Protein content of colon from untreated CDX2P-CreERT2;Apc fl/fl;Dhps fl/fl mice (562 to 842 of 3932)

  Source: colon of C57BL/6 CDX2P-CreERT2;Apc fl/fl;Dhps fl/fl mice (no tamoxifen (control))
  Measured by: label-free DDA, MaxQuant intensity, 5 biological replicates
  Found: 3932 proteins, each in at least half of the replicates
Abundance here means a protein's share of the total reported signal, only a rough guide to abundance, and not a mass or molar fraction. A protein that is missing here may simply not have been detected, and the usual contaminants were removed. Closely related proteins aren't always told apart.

| rank | gene name | accession | protein | amount (%) |
| --- | --- | --- | --- | --- |
| 562 | Fdps | Q920E5 | Farnesyl pyrophosphate synthase | 0.026 |
| 563 | Rtn4 | Q99P72 | Reticulon-4 | 0.026 |
| 564 | Aspn | Q99MQ4 | Asporin | 0.026 |
| 565 | Dsg2 | O55111 | Desmoglein-2 | 0.026 |
| 566 | Hnrnph1 | O35737 | Heterogeneous nuclear ribonucleoprotein H | 0.026 |
| 567 | Blvrb | Q923D2 | Flavin reductase (NADPH) | 0.026 |
| 568 | Arhgap1 | Q5FWK3 | Rho GTPase-activating protein 1 | 0.026 |
| 569 | Plgrkt | Q9D3P8 | Plasminogen receptor (KT) | 0.026 |
| 570 | Ppp1r12a | Q9DBR7 | Protein phosphatase 1 regulatory subunit 12A | 0.025 |
| 571 | Rpl18a | P62717 | Large ribosomal subunit protein eL20 | 0.025 |
| 572 | Gpx2 | Q9JHC0 | Glutathione peroxidase 2 | 0.025 |
| 573 | Tmpo | Q61029 | Lamina-associated polypeptide 2, isoforms beta/delta/epsilon/gamma | 0.025 |
| 574 | Rnpep | Q8VCT3 | Aminopeptidase B | 0.025 |
| 575 | Atp5mg | Q9CPQ8 | ATP synthase F(0) complex subunit g, mitochondrial | 0.025 |
| 576 | Septin7 | O55131 | Septin-7 | 0.025 |
| 577 | Gclc | P97494 | Glutamate--cysteine ligase catalytic subunit | 0.025 |
| 578 | Capn2 | O08529 | Calpain-2 catalytic subunit | 0.025 |
| 579 | Ppid | Q9CR16 | Peptidyl-prolyl cis-trans isomerase D | 0.025 |
| 580 | Ctsb | P10605 | Cathepsin B | 0.025 |
| 581 | Aifm1 | Q9Z0X1 | Apoptosis-inducing factor 1, mitochondrial | 0.025 |
| 582 | Myl12b | Q3THE2 | Myosin regulatory light chain 12B | 0.025 |
| 583 | Rps25 | P62852 | Small ribosomal subunit protein eS25 | 0.025 |
| 584 | Lrpprc | Q6PB66 | Leucine-rich PPR motif-containing protein, mitochondrial | 0.024 |
| 585 | Mtch2 | Q791V5 | Mitochondrial carrier homolog 2 | 0.024 |
| 586 | Decr1 | Q9CQ62 | 2,4-dienoyl-CoA reductase [(3E)-enoyl-CoA-producing], mitochondrial | 0.024 |
| 587 | Ctss | O70370 | Cathepsin S | 0.024 |
| 588 | Ndufv1 | Q91YT0 | NADH dehydrogenase [ubiquinone] flavoprotein 1, mitochondrial | 0.024 |
| 589 | Cyb5b | Q9CQX2 | Cytochrome b5 type B | 0.024 |
| 590 | Gars1 | Q9CZD3 | Glycine--tRNA ligase | 0.024 |
| 591 | Ndufa9 | Q9DC69 | NADH dehydrogenase [ubiquinone] 1 alpha subcomplex subunit 9, mitochondrial | 0.024 |
| 592 | Eif2s3x | Q9Z0N1 | Eukaryotic translation initiation factor 2 subunit 3, X-linked | 0.024 |
| 593 | Tns1 | E9Q0S6 | Tensin-1 | 0.024 |
| 594 | Hsd17b10 | O08756 | 3-hydroxyacyl-CoA dehydrogenase type-2 | 0.024 |
| 595 | Rpl19 | P84099 | Large ribosomal subunit protein eL19 | 0.024 |
| 596 | Vps35 | Q9EQH3 | Vacuolar protein sorting-associated protein 35 | 0.023 |
| 597 | Psmd1 | Q3TXS7 | 26S proteasome non-ATPase regulatory subunit 1 | 0.023 |
| 598 | Atp2b1 | G5E829 | Plasma membrane calcium-transporting ATPase 1 | 0.023 |
| 599 | Slc25a24 | Q8BMD8 | Mitochondrial adenyl nucleotide antiporter SLC25A24 | 0.023 |
| 600 | Muc13 | P19467 | Mucin-13 | 0.023 |
| 601 | Scp2 | P32020 | Sterol carrier protein 2 | 0.023 |
| 602 | Dars1 | Q922B2 | Aspartate--tRNA ligase, cytoplasmic | 0.023 |
| 603 | Spr | Q64105 | Sepiapterin reductase | 0.023 |
| 604 | Dmbt1 | Q60997 | Scavenger receptor cysteine-rich domain-containing protein DMBT1 | 0.023 |
| 605 | Tmed10 | Q9D1D4 | Transmembrane emp24 domain-containing protein 10 | 0.023 |
| 606 | Anp32a | O35381 | Acidic leucine-rich nuclear phosphoprotein 32 family member A | 0.022 |
| 607 | Kars1 | Q99MN1 | Lysine--tRNA ligase | 0.022 |
| 608 | Atp2a3 | Q64518 | Sarcoplasmic/endoplasmic reticulum calcium ATPase 3 | 0.022 |
| 609 | Ola1 | Q9CZ30 | Obg-like ATPase 1 | 0.022 |
| 610 | Xdh | Q00519 | Xanthine dehydrogenase/oxidase | 0.022 |
| 611 | Rps14 | P62264 | Small ribosomal subunit protein uS11 | 0.022 |
| 612 | Fam162a | Q9D6U8 | Protein FAM162A | 0.022 |
| 613 | Lars1 | Q8BMJ2 | Leucine--tRNA ligase, cytoplasmic | 0.022 |
| 614 | Ahcyl2 | Q68FL4 | Putative adenosylhomocysteinase 3 | 0.022 |
| 615 | Akr1b8 | P45377 | Aldose reductase-related protein 2 | 0.022 |
| 616 | Pdha1 | P35486 | Pyruvate dehydrogenase E1 component subunit alpha, somatic form, mitochondrial | 0.022 |
| 617 | Gpx1 | P11352 | Glutathione peroxidase 1 | 0.022 |
| 618 | Mtarc2 | Q922Q1 | Mitochondrial amidoxime reducing component 2 | 0.022 |
| 619 | Manf | Q9CXI5 | Mesencephalic astrocyte-derived neurotrophic factor | 0.022 |
| 620 | Ces1f | Q91WU0 | Carboxylesterase 1F | 0.022 |
| 621 | Rpl28 | P41105 | Large ribosomal subunit protein eL28 | 0.022 |
| 622 | Cpt1a | P97742 | Carnitine O-palmitoyltransferase 1, liver isoform | 0.021 |
| 623 | Rbm3 | O89086 | RNA-binding protein 3 | 0.021 |
| 624 | B2m | P01887 | Beta-2-microglobulin | 0.021 |
| 625 | Slc25a11 | Q9CR62 | Mitochondrial 2-oxoglutarate/malate carrier protein | 0.021 |
| 626 | Adk | P55264 | Adenosine kinase | 0.021 |
| 627 | Eef1b | O70251 | Elongation factor 1-beta | 0.021 |
| 628 | Ehd1 | Q9WVK4 | EH domain-containing protein 1 | 0.021 |
| 629 | Efhd2 | Q9D8Y0 | EF-hand domain-containing protein D2 | 0.021 |
| 630 | Khsrp | Q3U0V1 | Far upstream element-binding protein 2 | 0.021 |
| 631 | Tardbp | Q921F2 | TAR DNA-binding protein 43 | 0.021 |
| 632 | Atp12a | Q9Z1W8 | Potassium-transporting ATPase alpha chain 2 | 0.021 |
| 633 | Slc16a1 | P53986 | Monocarboxylate transporter 1 | 0.021 |
| 634 | Ogn | Q62000 | Mimecan | 0.021 |
| 635 | Sars1 | P26638 | Serine--tRNA ligase, cytoplasmic | 0.021 |
| 636 | Naca | P70670 | Nascent polypeptide-associated complex subunit alpha, muscle-specific form | 0.021 |
| 637 | Capn1 | O35350 | Calpain-1 catalytic subunit | 0.021 |
| 638 | Tap2 | P36371 | Antigen peptide transporter 2 | 0.021 |
| 639 | Rpl22 | P67984 | Large ribosomal subunit protein eL22 | 0.021 |
| 640 | Ap2a2 | P17427 | AP-2 complex subunit alpha-2 | 0.021 |
| 641 | Pafah1b3 | Q61205 | Platelet-activating factor acetylhydrolase IB subunit alpha1 | 0.021 |
| 642 | Rsu1 | Q01730 | Ras suppressor protein 1 | 0.021 |
| 643 | Arpc5 | Q9CPW4 | Actin-related protein 2/3 complex subunit 5 | 0.02 |
| 644 | Rps28 | P62858 | Small ribosomal subunit protein eS28 | 0.02 |
| 645 | Cpt2 | P52825 | Carnitine O-palmitoyltransferase 2, mitochondrial | 0.02 |
| 646 | Prpf8 | Q99PV0 | Pre-mRNA-processing-splicing factor 8 | 0.02 |
| 647 | Ahsg | P29699 | Alpha-2-HS-glycoprotein | 0.02 |
| 648 | Uap1 | Q91YN5 | UDP-N-acetylhexosamine pyrophosphorylase | 0.02 |
| 649 | Esyt1 | Q3U7R1 | Extended synaptotagmin-1 | 0.02 |
| 650 | Yy1/Yy2 | Q00899 | Transcriptional repressor protein YY1 | 0.02 |
| 651 | Rps23 | P62267 | Small ribosomal subunit protein uS12 | 0.02 |
| 652 | Etfdh | Q921G7 | Electron transfer flavoprotein-ubiquinone oxidoreductase, mitochondrial | 0.02 |
| 653 | Hsd17b4 | P51660 | Peroxisomal multifunctional enzyme type 2 | 0.02 |
| 654 | Dnm2 | P39054 | Dynamin-2 | 0.02 |
| 655 | Mapk1 | P63085 | Mitogen-activated protein kinase 1 | 0.02 |
| 656 | Eif3b | Q8JZQ9 | Eukaryotic translation initiation factor 3 subunit B | 0.02 |
| 657 | Ndufs2 | Q91WD5 | NADH dehydrogenase [ubiquinone] iron-sulfur protein 2, mitochondrial | 0.02 |
| 658 | Arpc3 | Q9JM76 | Actin-related protein 2/3 complex subunit 3 | 0.02 |
| 659 | Fabp2 | P55050 | Fatty acid-binding protein, intestinal | 0.02 |
| 660 | Sorbs1 | Q62417 | Sorbin and SH3 domain-containing protein 1 | 0.02 |
| 661 | H2-Aa | P14434 | H-2 class II histocompatibility antigen, A-B alpha chain | 0.02 |
| 662 | Ppp2ca | P63330 | Serine/threonine-protein phosphatase 2A catalytic subunit alpha isoform | 0.02 |
| 663 | Mapk3 | Q63844 | Mitogen-activated protein kinase 3 | 0.02 |
| 664 | Qars1 | Q8BML9 | Glutamine--tRNA ligase | 0.02 |
| 665 | Ddt | O35215 | D-dopachrome decarboxylase | 0.02 |
| 666 | Itgb4 | A2A863 | Integrin beta-4 | 0.02 |
| 667 | Dpysl3 | Q62188 | Dihydropyrimidinase-related protein 3 | 0.02 |
| 668 | Pgm2 | Q7TSV4 | Phosphopentomutase | 0.02 |
| 669 | Abhd14b | Q8VCR7 | Putative protein-lysine deacylase ABHD14B | 0.02 |
| 670 | Synpo2 | Q91YE8 | Synaptopodin-2 | 0.02 |
| 671 | Ldhb | P16125 | L-lactate dehydrogenase B chain | 0.02 |
| 672 | Psmd13 | Q9WVJ2 | 26S proteasome non-ATPase regulatory subunit 13 | 0.02 |
| 673 | Ctsd | P18242 | Cathepsin D | 0.02 |
| 674 | Gfus | P23591 | GDP-L-fucose synthase | 0.02 |
| 675 | Cyb5a | P56395 | Cytochrome b5 | 0.02 |
| 676 | Upf1 | Q9EPU0 | Regulator of nonsense transcripts 1 | 0.019 |
| 677 | Plin3 | Q9DBG5 | Perilipin-3 | 0.019 |
| 678 | Rars1 | Q9D0I9 | Arginine--tRNA ligase, cytoplasmic | 0.019 |
| 679 | Hsd17b11 | Q9EQ06 | Estradiol 17-beta-dehydrogenase 11 | 0.019 |
| 680 | H2ax | P27661 | Histone H2AX | 0.019 |
| 681 | Ctsz | Q9WUU7 | Cathepsin Z | 0.019 |
| 682 | Ndufa10 | Q99LC3 | NADH dehydrogenase [ubiquinone] 1 alpha subcomplex subunit 10, mitochondrial | 0.019 |
| 683 | Fkbp1a | P26883 | Peptidyl-prolyl cis-trans isomerase FKBP1A | 0.019 |
| 684 | Fbp2 | P70695 | Fructose-1,6-bisphosphatase isozyme 2 | 0.019 |
| 685 | Rps15 | P62843 | Small ribosomal subunit protein uS19 | 0.019 |
| 686 | Ddx1 | Q91VR5 | ATP-dependent RNA helicase DDX1 | 0.019 |
| 687 | Usp5 | P56399 | Ubiquitin carboxyl-terminal hydrolase 5 | 0.019 |
| 688 | Dlat | Q8BMF4 | Dihydrolipoyllysine-residue acetyltransferase component of pyruvate dehydrogenase complex, mitochondrial | 0.019 |
| 689 | Tpd52 | Q62393 | Tumor protein D52 | 0.019 |
| 690 | Psma3 | O70435 | Proteasome subunit alpha type-3 | 0.019 |
| 691 | Vwa5a | Q99KC8 | von Willebrand factor A domain-containing protein 5A | 0.019 |
| 692 | Vasp | P70460 | Vasodilator-stimulated phosphoprotein | 0.019 |
| 693 | Pdlim5 | Q8CI51 | PDZ and LIM domain protein 5 | 0.019 |
| 694 | Hdgf | P51859 | Hepatoma-derived growth factor | 0.019 |
| 695 | Uqcrq | Q9CQ69 | Cytochrome b-c1 complex subunit 8 | 0.019 |
| 696 | Q91V76 | Q91V76 | Ester hydrolase C11orf54 homolog | 0.019 |
| 697 | Idh3g | P70404 | Isocitrate dehydrogenase [NAD] subunit gamma 1, mitochondrial | 0.019 |
| 698 | Srsf1 | Q6PDM2 | Serine/arginine-rich splicing factor 1 | 0.019 |
| 699 | Rps26 | P62855 | Small ribosomal subunit protein eS26 | 0.019 |
| 700 | Ptges3 | Q9R0Q7 | Prostaglandin E synthase 3 | 0.019 |
| 701 | Abcd3 | P55096 | ATP-binding cassette sub-family D member 3 | 0.019 |
| 702 | Arf4 | P61750 | ADP-ribosylation factor 4 | 0.019 |
| 703 | Set | Q9EQU5 | Protein SET | 0.019 |
| 704 | Psmb3 | Q9R1P1 | Proteasome subunit beta type-3 | 0.019 |
| 705 | Capns1 | O88456 | Calpain small subunit 1 | 0.019 |
| 706 | Por | P37040 | NADPH--cytochrome P450 reductase | 0.019 |
| 707 | Tmt1b | Q9DD20 | Thiol S-methyltransferase TMT1B | 0.019 |
| 708 | Rtcb | Q99LF4 | RNA-splicing ligase RtcB homolog | 0.019 |
| 709 | Snx2 | Q9CWK8 | Sorting nexin-2 | 0.019 |
| 710 | Actr1a | P61164 | Alpha-centractin | 0.019 |
| 711 | Eif3l | Q8QZY1 | Eukaryotic translation initiation factor 3 subunit L | 0.018 |
| 712 | Nherf1 | P70441 | Na(+)/H(+) exchange regulatory cofactor NHE-RF1 | 0.018 |
| 713 | Cast | P51125 | Calpastatin | 0.018 |
| 714 | Ube2v1 | Q9CZY3 | Ubiquitin-conjugating enzyme E2 variant 1 | 0.018 |
| 715 | Ap1b1 | O35643 | AP-1 complex subunit beta-1 | 0.018 |
| 716 | Gpd2 | Q64521 | Glycerol-3-phosphate dehydrogenase, mitochondrial | 0.018 |
| 717 | H2-K1 | P01901 | H-2 class I histocompatibility antigen, K-B alpha chain | 0.018 |
| 718 | Rac1/Rac3 | P63001 | Ras-related C3 botulinum toxin substrate 1 | 0.018 |
| 719 | Fus | P56959 | RNA-binding protein FUS | 0.018 |
| 720 | Psmb8 | P28063 | Proteasome subunit beta type-8 | 0.018 |
| 721 | Pigr | O70570 | Polymeric immunoglobulin receptor | 0.018 |
| 722 | Mapre1 | Q61166 | Microtubule-associated protein RP/EB family member 1 | 0.018 |
| 723 | Dctn1 | O08788 | Dynactin subunit 1 | 0.018 |
| 724 | Xpo1 | Q6P5F9 | Exportin-1 | 0.018 |
| 725 | Dlst | Q9D2G2 | Dihydrolipoyllysine-residue succinyltransferase component of 2-oxoglutarate dehydrogenase complex, mitochondrial | 0.018 |
| 726 | Abat | P61922 | 4-aminobutyrate aminotransferase, mitochondrial | 0.018 |
| 727 | Eif4g1 | Q6NZJ6 | Eukaryotic translation initiation factor 4 gamma 1 | 0.018 |
| 728 | St13 | Q99L47 | Hsc70-interacting protein | 0.018 |
| 729 | Slc25a12 | Q8BH59 | Electrogenic aspartate/glutamate antiporter SLC25A12, mitochondrial | 0.018 |
| 730 | Hsd17b12 | O70503 | Very-long-chain 3-oxoacyl-CoA reductase | 0.018 |
| 731 | Erp44 | Q9D1Q6 | Endoplasmic reticulum resident protein 44 | 0.018 |
| 732 | Snrnp200 | Q6P4T2 | U5 small nuclear ribonucleoprotein 200 kDa helicase | 0.018 |
| 733 | Uqcr10 | Q8R1I1 | Cytochrome b-c1 complex subunit 9 | 0.018 |
| 734 | Nampt | Q99KQ4 | Nicotinamide phosphoribosyltransferase | 0.018 |
| 735 | Puf60 | Q3UEB3 | Poly(U)-binding-splicing factor PUF60 | 0.018 |
| 736 | Cat | P24270 | Catalase | 0.017 |
| 737 | Ddb1 | Q3U1J4 | DNA damage-binding protein 1 | 0.017 |
| 738 | G3bp1 | P97855 | Ras GTPase-activating protein-binding protein 1 | 0.017 |
| 739 | Eif4h | Q9WUK2 | Eukaryotic translation initiation factor 4H | 0.017 |
| 740 | Psmc2 | P46471 | 26S proteasome regulatory subunit 7 | 0.017 |
| 741 | Dhx15 | O35286 | ATP-dependent RNA helicase DHX15 | 0.017 |
| 742 | Cryl1 | Q99KP3 | Lambda-crystallin homolog | 0.017 |
| 743 | S100a9 | P31725 | Protein S100-A9 | 0.017 |
| 744 | Srsf2 | Q62093 | Serine/arginine-rich splicing factor 2 | 0.017 |
| 745 | Gsta4 | P24472 | Glutathione S-transferase A4 | 0.017 |
| 746 | Eif2s1 | Q6ZWX6 | Eukaryotic translation initiation factor 2 subunit 1 | 0.017 |
| 747 | Smpdl3a | P70158 | Cyclic GMP-AMP phosphodiesterase SMPDL3A | 0.017 |
| 748 | Psmd7 | P26516 | 26S proteasome non-ATPase regulatory subunit 7 | 0.017 |
| 749 | Ppa2 | Q91VM9 | Inorganic pyrophosphatase 2, mitochondrial | 0.017 |
| 750 | Map4 | P27546 | Microtubule-associated protein 4 | 0.017 |
| 751 | Psmc3 | O88685 | 26S proteasome regulatory subunit 6A | 0.017 |
| 752 | Rpl26 | P61255 | Large ribosomal subunit protein uL24 | 0.017 |
| 753 | Bcap31 | Q61335 | B-cell receptor-associated protein 31 | 0.017 |
| 754 | Pmm2 | Q9Z2M7 | Phosphomannomutase 2 | 0.017 |
| 755 | Sacm1l | Q9EP69 | Phosphatidylinositol-3-phosphatase SAC1 | 0.017 |
| 756 | Ranbp1 | P34022 | Ran-specific GTPase-activating protein | 0.017 |
| 757 | Otub1 | Q7TQI3 | Ubiquitin thioesterase OTUB1 | 0.017 |
| 758 | Psmc5 | P62196 | 26S proteasome regulatory subunit 8 | 0.017 |
| 759 | Tecr | Q9CY27 | Very-long-chain enoyl-CoA reductase | 0.017 |
| 760 | Eci1 | P42125 | Enoyl-CoA delta isomerase 1, mitochondrial | 0.016 |
| 761 | Elavl1 | P70372 | ELAV-like protein 1 | 0.016 |
| 762 | Crip2 | Q9DCT8 | Cysteine-rich protein 2 | 0.016 |
| 763 | Prelp | Q9JK53 | Prolargin | 0.016 |
| 764 | Gvin1 | Q80SU7 | Interferon-induced very large GTPase 1 | 0.016 |
| 765 | Mat2a | Q3THS6 | S-adenosylmethionine synthase isoform type-2 | 0.016 |
| 766 | Dnm1l | Q8K1M6 | Dynamin-1-like protein | 0.016 |
| 767 | Mlec | Q6ZQI3 | Malectin | 0.016 |
| 768 | Lmnb2 | P21619 | Lamin-B2 | 0.016 |
| 769 | Capg | P24452 | Macrophage-capping protein | 0.016 |
| 770 | Nono | Q99K48 | Non-POU domain-containing octamer-binding protein | 0.016 |
| 771 | Psmd3 | P14685 | 26S proteasome non-ATPase regulatory subunit 3 | 0.016 |
| 772 | Psmb4 | P99026 | Proteasome subunit beta type-4 | 0.016 |
| 773 | Pdhb | Q9D051 | Pyruvate dehydrogenase E1 component subunit beta, mitochondrial | 0.016 |
| 774 | Dctn2 | Q99KJ8 | Dynactin subunit 2 | 0.016 |
| 775 | Ndufa8 | Q9DCJ5 | NADH dehydrogenase [ubiquinone] 1 alpha subcomplex subunit 8 | 0.016 |
| 776 | Zg16 | Q8K0C5 | Zymogen granule membrane protein 16 | 0.016 |
| 777 | Prkcsh | O08795 | Glucosidase 2 subunit beta | 0.016 |
| 778 | Rock1 | P70335 | Rho-associated protein kinase 1 | 0.016 |
| 779 | Ipo5 | Q8BKC5 | Importin-5 | 0.016 |
| 780 | Casp1 | P29452 | Caspase-1 | 0.016 |
| 781 | Gnb2 | P62880 | Guanine nucleotide-binding protein G(I)/G(S)/G(T) subunit beta-2 | 0.016 |
| 782 | Lmod1 | Q8BVA4 | Leiomodin-1 | 0.016 |
| 783 | FAM120A | Q6A0A9 | Constitutive coactivator of PPAR-gamma-like protein 1 | 0.016 |
| 784 | Trim28 | Q62318 | Transcription intermediary factor 1-beta | 0.016 |
| 785 | Glod4 | Q9CPV4 | Glyoxalase domain-containing protein 4 | 0.016 |
| 786 | Hsd17b2 | P51658 | Estradiol 17-beta-dehydrogenase 2 | 0.016 |
| 787 | Rab10 | P61027 | Ras-related protein Rab-10 | 0.016 |
| 788 | Slc25a10 | Q9QZD8 | Mitochondrial dicarboxylate carrier | 0.016 |
| 789 | Ehd4 | Q9EQP2 | EH domain-containing protein 4 | 0.015 |
| 790 | Sec61a1 | P61620 | Protein transport protein Sec61 subunit alpha isoform 1 | 0.015 |
| 791 | Rpl32 | P62911 | Large ribosomal subunit protein eL32 | 0.015 |
| 792 | Tes | P47226 | Testin | 0.015 |
| 793 | Sf3b1 | Q99NB9 | Splicing factor 3B subunit 1 | 0.015 |
| 794 | Rab5a | Q9CQD1 | Ras-related protein Rab-5A | 0.015 |
| 795 | Psmb10 | O35955 | Proteasome subunit beta type-10 | 0.015 |
| 796 | Psmb2 | Q9R1P3 | Proteasome subunit beta type-2 | 0.015 |
| 797 | Eif2s2 | Q99L45 | Eukaryotic translation initiation factor 2 subunit 2 | 0.015 |
| 798 | Atl3 | Q91YH5 | Atlastin-3 | 0.015 |
| 799 | Cd2ap | Q9JLQ0 | CD2-associated protein | 0.015 |
| 800 | Cox6a1 | P43024 | Cytochrome c oxidase subunit 6A1, mitochondrial | 0.015 |
| 801 | Fam3d | P97805 | Protein FAM3D | 0.015 |
| 802 | Septin1 | P42209 | Septin-1 | 0.015 |
| 803 | Rbbp4 | Q60972 | Histone-binding protein RBBP4 | 0.015 |
| 804 | Ttn | A2ASS6 | Titin | 0.015 |
| 805 | Hnrnpa0 | Q9CX86 | Heterogeneous nuclear ribonucleoprotein A0 | 0.015 |
| 806 | Sh3bgrl | Q9JJU8 | Adapter Sh3bgrl | 0.015 |
| 807 | Atp5f1e | P56382 | ATP synthase F(1) complex subunit epsilon, mitochondrial | 0.015 |
| 808 | Hexb | P20060 | Beta-hexosaminidase subunit beta | 0.015 |
| 809 | Rras | P10833 | Ras-related protein R-Ras | 0.015 |
| 810 | Lypla1 | P97823 | Acyl-protein thioesterase 1 | 0.015 |
| 811 | Myh1 | Q5SX40 | Myosin-1 | 0.015 |
| 812 | Map2k1 | P31938 | Dual specificity mitogen-activated protein kinase kinase 1 | 0.015 |
| 813 | Cmas | Q99KK2 | N-acylneuraminate cytidylyltransferase | 0.015 |
| 814 | Ak1 | Q9R0Y5 | Adenylate kinase isoenzyme 1 | 0.015 |
| 815 | Hprt1 | P00493 | Hypoxanthine-guanine phosphoribosyltransferase | 0.015 |
| 816 | Atp5mf | P56135 | ATP synthase F(0) complex subunit f, mitochondrial | 0.015 |
| 817 | Ncapd2 | Q8K2Z4 | Condensin complex subunit 1 | 0.015 |
| 818 | Septin2 | P42208 | Septin-2 | 0.015 |
| 819 | Stt3a | P46978 | Dolichyl-diphosphooligosaccharide--protein glycosyltransferase subunit STT3A | 0.015 |
| 820 | Dbnl | Q62418 | Drebrin-like protein | 0.015 |
| 821 | Gsdmd | Q9D8T2 | Gasdermin-D | 0.015 |
| 822 | Myo7b | Q99MZ6 | Unconventional myosin-VIIb | 0.015 |
| 823 | Gstt3 | Q99L20 | Glutathione S-transferase theta-3 | 0.015 |
| 824 | Eif3c | Q8R1B4 | Eukaryotic translation initiation factor 3 subunit C | 0.015 |
| 825 | Rps6ka3 | P18654 | Ribosomal protein S6 kinase alpha-3 | 0.015 |
| 826 | Sdhc | Q9CZB0 | Succinate dehydrogenase cytochrome b560 subunit, mitochondrial | 0.015 |
| 827 | Alyref | O08583 | THO complex subunit 4 | 0.015 |
| 828 | Fbl | P35550 | rRNA 2'-O-methyltransferase fibrillarin | 0.015 |
| 829 | Psmd12 | Q9D8W5 | 26S proteasome non-ATPase regulatory subunit 12 | 0.015 |
| 830 | Gna11 | P21278 | Guanine nucleotide-binding protein subunit alpha-11 | 0.014 |
| 831 | Sf3b3 | Q921M3 | Splicing factor 3B subunit 3 | 0.014 |
| 832 | Rps24 | P62849 | Small ribosomal subunit protein eS24 | 0.014 |
| 833 | Trap1 | Q9CQN1 | Heat shock protein 75 kDa, mitochondrial | 0.014 |
| 834 | Cul1 | Q9WTX6 | Cullin-1 | 0.014 |
| 835 | Mybbp1a | Q7TPV4 | Myb-binding protein 1A | 0.014 |
| 836 | Serpina1b | P22599 | Alpha-1-antitrypsin 1-2 | 0.014 |
| 837 | Glyr1 | Q922P9 | Cytokine-like nuclear factor N-PAC | 0.014 |
| 838 | Vapa | Q9WV55 | Vesicle-associated membrane protein-associated protein A | 0.014 |
| 839 | Tapbp | Q9R233 | Tapasin | 0.014 |
| 840 | Prpf19 | Q99KP6 | Pre-mRNA-processing factor 19 | 0.014 |
| 841 | Dnpep | Q9Z2W0 | Aspartyl aminopeptidase | 0.014 |
| 842 | Glg1 | Q61543 | Golgi apparatus protein 1 | 0.014 |